Sciatic nerve lipids in diabetic db/db versus lean db/m mice

Sciatic nerves from db/db mice were compared with nerves from lean db/m controls. db/db mice lack functional leptin receptor signalling, become obese and diabetic, and develop peripheral neuropathy, a common microvascular complication of diabetes. Lipids were measured by reversed-phase LC-MS in positive ion mode and named by sum composition.

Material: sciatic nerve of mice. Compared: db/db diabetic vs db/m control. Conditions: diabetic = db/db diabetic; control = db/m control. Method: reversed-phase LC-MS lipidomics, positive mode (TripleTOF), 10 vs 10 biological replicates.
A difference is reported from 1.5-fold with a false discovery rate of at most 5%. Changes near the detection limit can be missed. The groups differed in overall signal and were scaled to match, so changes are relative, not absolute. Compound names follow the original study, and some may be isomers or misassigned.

Of 486 compounds compared, 74 were higher and 16 lower in “diabetic” than in “control”.

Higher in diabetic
TG 58:11: 3.2×, 10/10 agree; DG 36:3: 3.2×, 10/10 agree; TG 57:1: 3.1×, 10/10 agree; TG 54:0: 3×, 10/10 agree; DG 36:5: 2.9×, 10/10 agree; TG 58:12: 2.9×, 10/10 agree; DG 35:3: 2.9×, 10/10 agree; TG 57:2: 2.9×, 10/10 agree; TG 54:1: 2.8×, 10/10 agree; TG 54:7: 2.8×, 10/10 agree; DG 34:2: 2.8×, 10/10 agree; DG 34:0: 2.8×, 10/10 agree; DG 32:0: 2.7×, 10/10 agree; TG 58:9: 2.6×, 10/10 agree; TG 56:9: 2.6×, 10/10 agree; DG 36:0: 2.6×, 10/10 agree.
TG 62:14: 2.6×, 9/10 agree; DG 36:2: 2.5×, 10/10 agree; TG 60:13: 2.4×, 10/10 agree; TG 62:12: 2.4×, 9/10 agree; DG 34:1: 2.4×, 10/10 agree; PE 44:11: 2.4×, 10/10 agree; DG 34:4: 2.4×, 10/10 agree; DG 33:0: 2.4×, 10/10 agree; TG 58:10: 2.3×, 10/10 agree; TG 54:8: 2.2×, 10/10 agree; TG 56:1: 2.2×, 9/10 agree; TG 56:10: 2.2×, 10/10 agree; TG 60:12: 2.1×, 10/10 agree; TG 56:8: 2.1×, 10/10 agree; TG 53:7: 2.1×, 10/10 agree; TG 56:0: 2.1×, 10/10 agree.
PS 37:3: 2.1×, 10/10 agree; TG 56:7: 2×, 10/10 agree; TG 55:1: 2×, 10/10 agree; TG 62:13: 2×, 9/10 agree; TG 58:8: 2×, 10/10 agree; TG 58:2: 2×, 10/10 agree; DG 35:2: 1.9×, 10/10 agree; PS 40:8: 1.9×, 10/10 agree; TG 52:7: 1.9×, 9/10 agree; DG 32:3: 1.9×, 10/10 agree; PC 44:6: 1.9×, 10/10 agree; TG 60:11: 1.9×, 10/10 agree; TG 54:2: 1.9×, 10/10 agree; TG 52:6: 1.9×, 10/10 agree; TG 52:1: 1.9×, 10/10 agree; DG 40:7: 1.9×, 9/10 agree.
TG 53:6: 1.9×, 10/10 agree; DG 40:8: 1.8×, 10/10 agree; DG 37:4: 1.8×, 10/10 agree; PE 42:10: 1.8×, 10/10 agree; PS 38:6: 1.8×, 10/10 agree; TG 54:6: 1.8×, 10/10 agree; DG 34:3: 1.7×, 9/10 agree; PC 46:6: 1.7×, 10/10 agree; TG 58:1: 1.7×, 10/10 agree; TG 52:0: 1.7×, 10/10 agree; DG 33:1: 1.7×, 10/10 agree; DG 35:1: 1.7×, 10/10 agree; TG 56:6: 1.7×, 10/10 agree; TG 58:0: 1.7×, 9/10 agree; SM 43:4: 1.6×, 9/10 agree; TG 58:6: 1.6×, 10/10 agree.
TG 58:3: 1.6×, 10/10 agree; TG 56:2: 1.6×, 10/10 agree; PS 40:7: 1.6×, 10/10 agree; DG 37:2: 1.6×, 9/10 agree; TG 60:5: 1.6×, 10/10 agree; TG 55:7: 1.6×, 10/10 agree; DG 32:1: 1.6×, 8/10 agree; TG 55:8: 1.6×, 9/10 agree; TG 53:1: 1.5×, 10/10 agree; TG 57:9: 1.5×, 9/10 agree.

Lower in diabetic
CE 18:2: 2.5×, 9/10 agree; TG 46:0: 2.3×, 10/10 agree; LPE 20:1: 2.3×, 10/10 agree; PA 36:1: 2.3×, 9/10 agree; LPE 22:4: 2.1×, 10/10 agree; LPE 22:1: 2×, 10/10 agree; TG 48:0: 1.9×, 10/10 agree; PE P-40:1: 1.9×, 10/10 agree; TG 49:0: 1.9×, 10/10 agree; LPE 24:4: 1.8×, 10/10 agree; LPE 16:1: 1.8×, 10/10 agree; LPE 18:1: 1.8×, 10/10 agree; LPE 20:5: 1.7×, 8/10 agree; LPC 20:1: 1.7×, 10/10 agree; LPC 17:1: 1.7×, 9/10 agree; LPC 16:1: 1.6×, 10/10 agree.

Many triacylglycerols and diacylglycerols are higher in the diabetic nerve, including highly unsaturated TGs such as TG 58:11, 58:12 and 62:14. Several lysophosphatidylethanolamines are lower. The sciatic nerve is surrounded by epineurial fat, and db/db mice are obese, so some of the glyceride increase may come from adipose tissue dissected with the nerve.